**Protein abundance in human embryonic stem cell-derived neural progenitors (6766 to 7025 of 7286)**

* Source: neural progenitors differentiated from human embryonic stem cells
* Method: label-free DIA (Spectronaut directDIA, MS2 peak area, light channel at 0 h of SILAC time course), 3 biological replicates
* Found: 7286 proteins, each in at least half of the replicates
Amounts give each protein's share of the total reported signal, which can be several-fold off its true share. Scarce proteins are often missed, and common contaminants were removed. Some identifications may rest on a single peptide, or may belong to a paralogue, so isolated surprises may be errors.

| Rank | Gene name | Accession | Share (ppm) | Seen in |
| --- | --- | --- | --- | --- |
| 6766 | TINF2 | Q9BSI4 | 4.8 | 3/3 |
| 6767 | ARSA | P15289 | 4.8 | 3/3 |
| 6768 | TSHZ1 | Q6ZSZ6 | 4.8 | 3/3 |
| 6769 | FANCG | O15287 | 4.8 | 3/3 |
| 6770 | OFD1 | O75665 | 4.8 | 3/3 |
| 6771 | BTN2A1 | Q7KYR7 | 4.8 | 3/3 |
| 6772 | ZFYVE1 | Q9HBF4 | 4.8 | 3/3 |
| 6773 | DET1 | Q7L5Y6 | 4.8 | 3/3 |
| 6774 | DNAAF2 | Q9NVR5 | 4.8 | 3/3 |
| 6775 | RAD9A | Q99638 | 4.8 | 3/3 |
| 6776 | TMEM259 | Q4ZIN3 | 4.8 | 3/3 |
| 6777 | ZNRF1 | Q8ND25 | 4.8 | 3/3 |
| 6778 | CAB39L | Q9H9S4 | 4.7 | 3/3 |
| 6779 | CLEC16A | Q2KHT3 | 4.7 | 3/3 |
| 6780 | KLHL5 | Q96PQ7 | 4.7 | 3/3 |
| 6781 | NTAQ1 | Q96HA8 | 4.7 | 3/3 |
| 6782 | USP33 | Q8TEY7 | 4.7 | 3/3 |
| 6783 | SRCIN1 | Q9C0H9 | 4.7 | 3/3 |
| 6784 | SOX13 | Q9UN79 | 4.7 | 3/3 |
| 6785 | SEC14L1 | Q92503 | 4.7 | 3/3 |
| 6786 | PRMT9 | Q6P2P2 | 4.7 | 3/3 |
| 6787 | NEURL4 | Q96JN8 | 4.7 | 3/3 |
| 6788 | SECISBP2 | Q96T21 | 4.7 | 3/3 |
| 6789 | PRSS23 | O95084 | 4.7 | 3/3 |
| 6790 | ATXN1L | P0C7T5 | 4.7 | 3/3 |
| 6791 | NELL2 | Q99435 | 4.7 | 3/3 |
| 6792 | AKAP9 | Q99996 | 4.7 | 3/3 |
| 6793 | SPICE1 | Q8N0Z3 | 4.7 | 3/3 |
| 6794 | NAP1L5 | Q96NT1 | 4.6 | 3/3 |
| 6795 | PIK3R2 | O00459 | 4.6 | 3/3 |
| 6796 | THBS1 | P07996 | 4.6 | 3/3 |
| 6797 | ZNF672 | Q499Z4 | 4.6 | 3/3 |
| 6798 | STK11IP | Q8N1F8 | 4.6 | 3/3 |
| 6799 | ARHGEF16 | Q5VV41 | 4.6 | 3/3 |
| 6800 | AP5Z1 | O43299 | 4.6 | 3/3 |
| 6801 | PFKFB4 | Q16877 | 4.6 | 3/3 |
| 6802 | OSTC | Q9NRP0 | 4.6 | 3/3 |
| 6803 | TSEN2 | Q8NCE0 | 4.6 | 3/3 |
| 6804 | CRTC2 | Q53ET0 | 4.6 | 3/3 |
| 6805 | LTO1 | Q8WV07 | 4.6 | 3/3 |
| 6806 | SIAH1 | Q8IUQ4 | 4.6 | 3/3 |
| 6807 | ADAM29 | Q9UKF5 | 4.6 | 3/3 |
| 6808 | TANGO6 | Q9C0B7 | 4.6 | 2/3 |
| 6809 | TMEM169 | Q96HH4 | 4.6 | 3/3 |
| 6810 | ZNF85 | Q03923 | 4.6 | 3/3 |
| 6811 | ZBED5 | Q49AG3 | 4.6 | 3/3 |
| 6812 | WDR24 | Q96S15 | 4.6 | 3/3 |
| 6813 | ABCD4 | O14678 | 4.6 | 3/3 |
| 6814 | POMT2 | Q9UKY4 | 4.5 | 3/3 |
| 6815 | CSNK1G1 | Q9HCP0 | 4.5 | 3/3 |
| 6816 | UBE3B | Q7Z3V4 | 4.5 | 3/3 |
| 6817 | SPR | P35270 | 4.5 | 3/3 |
| 6818 | GPRC5B | Q9NZH0 | 4.5 | 3/3 |
| 6819 | RYBP | Q8N488 | 4.5 | 3/3 |
| 6820 | MIS18BP1 | Q6P0N0 | 4.5 | 3/3 |
| 6821 | RNF123 | Q5XPI4 | 4.5 | 3/3 |
| 6822 | WFIKKN1 | Q96NZ8 | 4.5 | 3/3 |
| 6823 | CCDC32 | Q9BV29 | 4.5 | 3/3 |
| 6824 | CLDND1 | Q9NY35 | 4.5 | 3/3 |
| 6825 | FRMD5 | Q7Z6J6 | 4.5 | 3/3 |
| 6826 | PBX3 | P40426 | 4.5 | 3/3 |
| 6827 | PHAF1 | Q9BSU1 | 4.5 | 3/3 |
| 6828 | ARHGEF11 | O15085 | 4.5 | 3/3 |
| 6829 | ZNF770 | Q6IQ21 | 4.5 | 3/3 |
| 6830 | SNX19 | Q92543 | 4.5 | 3/3 |
| 6831 | KCNAB2 | Q13303 | 4.5 | 3/3 |
| 6832 | IQCB1 | Q15051 | 4.4 | 3/3 |
| 6833 | MIER3 | Q7Z3K6 | 4.4 | 3/3 |
| 6834 | APLP1 | P51693 | 4.4 | 3/3 |
| 6835 | LENG1 | Q96BZ8 | 4.4 | 3/3 |
| 6836 | PPP1R17 | O96001 | 4.4 | 3/3 |
| 6837 | POMGNT1 | Q8WZA1 | 4.4 | 3/3 |
| 6838 | HEG1 | Q9ULI3 | 4.4 | 3/3 |
| 6839 | ABCB10 | Q9NRK6 | 4.4 | 3/3 |
| 6840 | ZER1 | Q7Z7L7 | 4.4 | 3/3 |
| 6841 | GDAP1L1 | Q96MZ0 | 4.4 | 3/3 |
| 6842 | RALBP1 | Q15311 | 4.4 | 3/3 |
| 6843 | ABL1 | P00519 | 4.4 | 3/3 |
| 6844 | PEX26 | Q7Z412 | 4.4 | 3/3 |
| 6845 | ZZEF1 | O43149 | 4.4 | 3/3 |
| 6846 | RGP1 | Q92546 | 4.4 | 3/3 |
| 6847 | SERAC1 | Q96JX3 | 4.4 | 3/3 |
| 6848 | NHERF2 | Q15599 | 4.4 | 3/3 |
| 6849 | AP4B1 | Q9Y6B7 | 4.4 | 3/3 |
| 6850 | STAT2 | P52630 | 4.4 | 3/3 |
| 6851 | CHFR | Q96EP1 | 4.4 | 3/3 |
| 6852 | CXXC4 | Q9H2H0 | 4.3 | 3/3 |
| 6853 | PRKAB2 | O43741 | 4.3 | 3/3 |
| 6854 | SLC33A1 | O00400 | 4.3 | 3/3 |
| 6855 | CTTNBP2 | Q8WZ74 | 4.3 | 3/3 |
| 6856 | ZFP36L2 | P47974 | 4.3 | 3/3 |
| 6857 | STX1B | P61266 | 4.3 | 3/3 |
| 6858 | DENND5A | Q6IQ26 | 4.3 | 3/3 |
| 6859 | EDIL3 | O43854 | 4.3 | 3/3 |
| 6860 | CENPL | Q8N0S6 | 4.3 | 3/3 |
| 6861 | AGO3 | Q9H9G7 | 4.3 | 3/3 |
| 6862 | PPP1R11 | O60927 | 4.3 | 3/3 |
| 6863 | GSTM4 | Q03013 | 4.3 | 3/3 |
| 6864 | MACIR | Q96GV9 | 4.3 | 3/3 |
| 6865 | FER | P16591 | 4.3 | 3/3 |
| 6866 | INSR | P06213 | 4.3 | 3/3 |
| 6867 | DTX3 | Q8N9I9 | 4.3 | 3/3 |
| 6868 | RB1CC1 | Q8TDY2 | 4.3 | 3/3 |
| 6869 | RGPD1/RGPD2 | P0DJD0 | 4.3 | 3/3 |
| 6870 | SDHC | Q99643 | 4.2 | 3/3 |
| 6871 | SSTR2 | P30874 | 4.2 | 3/3 |
| 6872 | GPC2 | Q8N158 | 4.2 | 3/3 |
| 6873 | PABPC5 | Q96DU9 | 4.2 | 3/3 |
| 6874 | TUBE1 | Q9UJT0 | 4.2 | 3/3 |
| 6875 | EIF4E3 | Q8N5X7 | 4.2 | 3/3 |
| 6876 | SLC4A2 | P04920 | 4.2 | 3/3 |
| 6877 | ETV3 | P41162 | 4.2 | 3/3 |
| 6878 | GZF1 | Q9H116 | 4.2 | 3/3 |
| 6879 | WDR62 | O43379 | 4.2 | 3/3 |
| 6880 | PNPLA8 | Q9NP80 | 4.2 | 3/3 |
| 6881 | IGSF8 | Q969P0 | 4.2 | 3/3 |
| 6882 | NSMAF | Q92636 | 4.2 | 3/3 |
| 6883 | ZNF189 | O75820 | 4.2 | 3/3 |
| 6884 | EFNB2 | P52799 | 4.2 | 3/3 |
| 6885 | CLN3 | Q13286 | 4.2 | 3/3 |
| 6886 | FEM1B | Q9UK73 | 4.2 | 3/3 |
| 6887 | GTF2H4 | Q92759 | 4.1 | 3/3 |
| 6888 | PI4K2B | Q8TCG2 | 4.1 | 3/3 |
| 6889 | ARMCX2 | Q7L311 | 4.1 | 3/3 |
| 6890 | NDNF | Q8TB73 | 4.1 | 3/3 |
| 6891 | KHNYN | O15037 | 4.1 | 3/3 |
| 6892 | IRX2 | Q9BZI1 | 4.1 | 3/3 |
| 6893 | GOLGA1 | Q92805 | 4.1 | 3/3 |
| 6894 | FAM210B | Q96KR6 | 4.1 | 3/3 |
| 6895 | ZNF217 | O75362 | 4.1 | 3/3 |
| 6896 | KLHL25 | Q9H0H3 | 4.1 | 3/3 |
| 6897 | LYRM4 | Q9HD34 | 4.1 | 3/3 |
| 6898 | ELF2 | Q15723 | 4.1 | 3/3 |
| 6899 | KXD1 | Q9BQD3 | 4.1 | 3/3 |
| 6900 | POC5 | Q8NA72 | 4 | 3/3 |
| 6901 | TP53 | P04637 | 4 | 3/3 |
| 6902 | SYT6 | Q5T7P8 | 4 | 3/3 |
| 6903 | HEXIM2 | Q96MH2 | 4 | 3/3 |
| 6904 | POMGNT2 | Q8NAT1 | 4 | 3/3 |
| 6905 | GNG7 | O60262 | 4 | 3/3 |
| 6906 | AFTPH | Q6ULP2 | 4 | 3/3 |
| 6907 | HSF2 | Q03933 | 4 | 3/3 |
| 6908 | TBC1D22B | Q9NU19 | 4 | 3/3 |
| 6909 | ANKRD52 | Q8NB46 | 4 | 3/3 |
| 6910 | ATP8A1 | Q9Y2Q0 | 4 | 3/3 |
| 6911 | ELP4 | Q96EB1 | 4 | 3/3 |
| 6912 | BCL9L | Q86UU0 | 4 | 3/3 |
| 6913 | CFAP97 | Q9P2B7 | 4 | 3/3 |
| 6914 | UBE2J2 | Q8N2K1 | 4 | 3/3 |
| 6915 | ALG10/ALG10B | Q5BKT4 | 4 | 3/3 |
| 6916 | HERC1 | Q15751 | 4 | 3/3 |
| 6917 | UEVLD | Q8IX04 | 4 | 3/3 |
| 6918 | CLVS1 | Q8IUQ0 | 4 | 3/3 |
| 6919 | SMYD2 | Q9NRG4 | 3.9 | 3/3 |
| 6920 | R3HCC1L | Q7Z5L2 | 3.9 | 3/3 |
| 6921 | PLCB4 | Q15147 | 3.9 | 3/3 |
| 6922 | FBXL6 | Q8N531 | 3.9 | 3/3 |
| 6923 | ZNF639 | Q9UID6 | 3.9 | 3/3 |
| 6924 | ERMP1 | Q7Z2K6 | 3.9 | 3/3 |
| 6925 | GPATCH2 | Q9NW75 | 3.9 | 3/3 |
| 6926 | TRMT13 | Q9NUP7 | 3.9 | 3/3 |
| 6927 | APC | P25054 | 3.9 | 3/3 |
| 6928 | SCAI | Q8N9R8 | 3.9 | 3/3 |
| 6929 | PCGF3 | Q3KNV8 | 3.9 | 3/3 |
| 6930 | PAK3 | O75914 | 3.9 | 3/3 |
| 6931 | ZSCAN25 | Q6NSZ9 | 3.9 | 3/3 |
| 6932 | PARP4 | Q9UKK3 | 3.9 | 3/3 |
| 6933 | GPR108 | Q9NPR9 | 3.9 | 3/3 |
| 6934 | TBC1D16 | Q8TBP0 | 3.9 | 3/3 |
| 6935 | AHDC1 | Q5TGY3 | 3.9 | 3/3 |
| 6936 | KIF18A | Q8NI77 | 3.9 | 3/3 |
| 6937 | MPV17 | P39210 | 3.9 | 3/3 |
| 6938 | FAM114A1 | Q8IWE2 | 3.9 | 3/3 |
| 6939 | SLC35E1 | Q96K37 | 3.9 | 3/3 |
| 6940 | SYNJ2 | O15056 | 3.9 | 3/3 |
| 6941 | ZNF664 | Q8N3J9 | 3.8 | 3/3 |
| 6942 | KCTD3 | Q9Y597 | 3.8 | 3/3 |
| 6943 | TNIP1 | Q15025 | 3.8 | 3/3 |
| 6944 | PHC1 | P78364 | 3.8 | 3/3 |
| 6945 | TUBGCP5 | Q96RT8 | 3.8 | 3/3 |
| 6946 | IFT52 | Q9Y366 | 3.8 | 3/3 |
| 6947 | CRY2 | Q49AN0 | 3.8 | 3/3 |
| 6948 | ZFTA | C9JLR9 | 3.8 | 3/3 |
| 6949 | TMEM132A | Q24JP5 | 3.8 | 3/3 |
| 6950 | RGMA | Q96B86 | 3.8 | 3/3 |
| 6951 | PYGO2 | Q9BRQ0 | 3.8 | 3/3 |
| 6952 | RETSAT | Q6NUM9 | 3.8 | 3/3 |
| 6953 | STOX2 | Q9P2F5 | 3.8 | 3/3 |
| 6954 | CAPN15 | O75808 | 3.7 | 3/3 |
| 6955 | SMTN | P53814 | 3.7 | 3/3 |
| 6956 | MAN1B1 | Q9UKM7 | 3.7 | 3/3 |
| 6957 | EIF2AK3 | Q9NZJ5 | 3.7 | 3/3 |
| 6958 | MED13 | Q9UHV7 | 3.7 | 3/3 |
| 6959 | VAMP4 | O75379 | 3.7 | 3/3 |
| 6960 | FAM131B | Q86XD5 | 3.7 | 3/3 |
| 6961 | ZFYVE26 | Q68DK2 | 3.7 | 3/3 |
| 6962 | FBXL7 | Q9UJT9 | 3.7 | 3/3 |
| 6963 | DALRD3 | Q5D0E6 | 3.7 | 3/3 |
| 6964 | ISG20L2 | Q9H9L3 | 3.7 | 3/3 |
| 6965 | BMP7 | P18075 | 3.7 | 3/3 |
| 6966 | KIF13B | Q9NQT8 | 3.7 | 3/3 |
| 6967 | AP4E1 | Q9UPM8 | 3.7 | 3/3 |
| 6968 | DIS3L | Q8TF46 | 3.7 | 3/3 |
| 6969 | DNMBP | Q6XZF7 | 3.7 | 3/3 |
| 6970 | LOXL2 | Q9Y4K0 | 3.7 | 3/3 |
| 6971 | ZSWIM8 | A7E2V4 | 3.6 | 3/3 |
| 6972 | OSCP1 | Q8WVF1 | 3.6 | 3/3 |
| 6973 | PEX12 | O00623 | 3.6 | 3/3 |
| 6974 | HLA-B | P01889 | 3.6 | 3/3 |
| 6975 | BRCA2 | P51587 | 3.6 | 3/3 |
| 6976 | FOXN4 | Q96NZ1 | 3.6 | 3/3 |
| 6977 | PHLPP1 | O60346 | 3.6 | 3/3 |
| 6978 | TGFB1I1 | O43294 | 3.6 | 3/3 |
| 6979 | RADIL | Q96JH8 | 3.6 | 3/3 |
| 6980 | AP4M1 | O00189 | 3.6 | 3/3 |
| 6981 | AMBRA1 | Q9C0C7 | 3.6 | 3/3 |
| 6982 | TRPC4AP | Q8TEL6 | 3.5 | 3/3 |
| 6983 | PLXNA3 | P51805 | 3.5 | 3/3 |
| 6984 | DNAJA4 | Q8WW22 | 3.5 | 3/3 |
| 6985 | ATCAY | Q86WG3 | 3.5 | 3/3 |
| 6986 | BRWD1 | Q9NSI6 | 3.5 | 3/3 |
| 6987 | KLHL12 | Q53G59 | 3.5 | 3/3 |
| 6988 | NOTCH2 | Q04721 | 3.5 | 3/3 |
| 6989 | EPM2A | O95278 | 3.5 | 3/3 |
| 6990 | PHYHD1 | Q5SRE7 | 3.5 | 3/3 |
| 6991 | CHD9 | Q3L8U1 | 3.5 | 3/3 |
| 6992 | VCPKMT | Q9H867 | 3.5 | 3/3 |
| 6993 | MEF2A | Q02078 | 3.5 | 3/3 |
| 6994 | KMT2C | Q8NEZ4 | 3.4 | 3/3 |
| 6995 | MINK1 | Q8N4C8 | 3.4 | 3/3 |
| 6996 | XYLT2 | Q9H1B5 | 3.4 | 3/3 |
| 6997 | ZBED4 | O75132 | 3.4 | 3/3 |
| 6998 | ARL6 | Q9H0F7 | 3.4 | 3/3 |
| 6999 | KRIT1 | O00522 | 3.4 | 3/3 |
| 7000 | PLPPR3 | Q6T4P5 | 3.4 | 3/3 |
| 7001 | PTPRK | Q15262 | 3.4 | 3/3 |
| 7002 | ZNF589 | Q86UQ0 | 3.4 | 3/3 |
| 7003 | SEMA5B | Q9P283 | 3.4 | 3/3 |
| 7004 | THAP4 | Q8WY91 | 3.4 | 3/3 |
| 7005 | TAPT1 | Q6NXT6 | 3.4 | 3/3 |
| 7006 | LPCAT2 | Q7L5N7 | 3.4 | 3/3 |
| 7007 | NFKBIE | O00221 | 3.3 | 2/3 |
| 7008 | SH2B2 | O14492 | 3.3 | 3/3 |
| 7009 | RFTN1 | Q14699 | 3.3 | 3/3 |
| 7010 | RNF130 | Q86XS8 | 3.3 | 3/3 |
| 7011 | METTL25 | Q8N6Q8 | 3.3 | 3/3 |
| 7012 | AP5M1 | Q9H0R1 | 3.3 | 3/3 |
| 7013 | SLC9A1 | P19634 | 3.3 | 3/3 |
| 7014 | PDE10A | Q9Y233 | 3.3 | 3/3 |
| 7015 | PMS2P11 | Q13670 | 3.3 | 3/3 |
| 7016 | MARCHF6 | O60337 | 3.3 | 3/3 |
| 7017 | MSANTD4 | Q8NCY6 | 3.3 | 3/3 |
| 7018 | SRXN1 | Q9BYN0 | 3.3 | 3/3 |
| 7019 | C2CD2 | Q9Y426 | 3.3 | 3/3 |
| 7020 | CNNM4 | Q6P4Q7 | 3.3 | 3/3 |
| 7021 | VSX2 | P58304 | 3.3 | 3/3 |
| 7022 | AZI2 | Q9H6S1 | 3.3 | 3/3 |
| 7023 | TXNIP | Q9H3M7 | 3.3 | 3/3 |
| 7024 | YJU2B | P13994 | 3.2 | 3/3 |
| 7025 | CTSV | O60911 | 3.2 | 3/3 |